3-Pyridinemethanol

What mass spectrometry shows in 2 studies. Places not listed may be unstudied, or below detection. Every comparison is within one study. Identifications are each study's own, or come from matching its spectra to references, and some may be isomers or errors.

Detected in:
  urine (Homo sapiens) — 1 study
  small intestine lumen (microbial community with Homo sapiens) — 1 study
  stool (microbial community with Homo sapiens) — 1 study